Human vastus lateralis muscle proteome after 8 weeks of endurance training versus before, at rest

Sedentary women and men with overweight or obesity completed 8 weeks of supervised endurance training. Resting vastus lateralis biopsies were taken before the programme and again 5 days after the final session, each about an hour after an oral glucose tolerance test, so the comparison reflects sustained adaptations rather than the effects of the last bout. Endurance training is known to expand mitochondrial content and oxidative capacity in skeletal muscle.

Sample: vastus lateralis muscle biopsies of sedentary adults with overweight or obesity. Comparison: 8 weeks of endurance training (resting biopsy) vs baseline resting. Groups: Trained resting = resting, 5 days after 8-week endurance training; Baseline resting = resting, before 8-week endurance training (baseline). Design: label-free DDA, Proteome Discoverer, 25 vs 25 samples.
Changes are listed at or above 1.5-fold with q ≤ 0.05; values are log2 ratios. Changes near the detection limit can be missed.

Of 1947 proteins compared, 21 were higher and 4 lower in “Trained resting” than in “Baseline resting”.

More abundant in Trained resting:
Gene	Accession	Name	Log2 ratio	q
MRPS9	P82933	Small ribosomal subunit protein uS9m	+1.4	0.001
BNIP3	Q12983	BCL2/adenovirus E1B 19 kDa protein-interacting protein 3	+1.2	0.002
HDHD5	Q9BXW7	Haloacid dehalogenase-like hydrolase domain-containing 5	+1.2	0.001
FAHD2A	Q96GK7	Oxaloacetate tautomerase FAHD2A, mitochondrial	+0.8	0.0009
COMTD1	Q86VU5	Catechol O-methyltransferase domain-containing protein 1	+0.8	0.04
ABHD11	Q8NFV4	sn-1-specific diacylglycerol lipase ABHD11	+0.8	0.005
ATPAF1	Q5TC12	ATP synthase mitochondrial F1 complex assembly factor 1	+0.8	0.001
TIMM50	Q3ZCQ8	Mitochondrial import inner membrane translocase subunit TIM50	+0.8	0.007
ENDOG	Q14249	Endonuclease G, mitochondrial	+0.7	0.004
CYB5A	P00167	Cytochrome b5	+0.7	0.01
MRPL12	P52815	Large ribosomal subunit protein bL12m	+0.7	2e-05
LETM1	O95202	Mitochondrial proton/calcium exchanger protein	+0.7	0.02
MECR	Q9BV79	Enoyl-[acyl-carrier-protein] reductase, mitochondrial	+0.7	1e-05
IBA57	Q5T440	Iron-sulfur cluster assembly factor IBA57, mitochondrial	+0.7	0.002
BDH1	Q02338	D-beta-hydroxybutyrate dehydrogenase, mitochondrial	+0.7	0.002
RDH13	Q8NBN7	Retinol dehydrogenase 13	+0.7	0.02
COX20	Q5RI15	Cytochrome c oxidase assembly protein COX20, mitochondrial	+0.6	0.01
TIMM10	P62072	Mitochondrial import inner membrane translocase subunit Tim10	+0.6	0.0006
PCCA	P05165	Propionyl-CoA carboxylase alpha chain, mitochondrial	+0.6	0.02
PNPT1	Q8TCS8	Polyribonucleotide nucleotidyltransferase 1, mitochondrial	+0.6	0.02
ERP29	P30040	Endoplasmic reticulum resident protein 29	+0.6	0.0001

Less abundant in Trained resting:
Gene	Accession	Protein	Log2 ratio	q
LPCAT3	Q6P1A2	Lysophospholipid acyltransferase 5	-0.9	0.05
ITGA7	Q13683	Integrin alpha-7	-0.7	0.006
SLC1A4	P43007	Neutral amino acid transporter A	-0.7	0.02
PMP2	P02689	Myelin P2 protein	-0.6	0.03

Most proteins that rise are mitochondrial, including mitoribosomal subunits (MRPS9, MRPL12), import machinery (TIMM50, TIMM10), assembly factors for ATP synthase and cytochrome c oxidase (ATPAF1, COX20), and enzymes of fatty acid synthesis, ketone body and propionate metabolism (MECR, BDH1, PCCA). BNIP3, a receptor involved in mitophagy, is also higher. Women and men are pooled, and the decrease in the myelin protein PMP2 may reflect variable amounts of nerve tissue in the biopsies.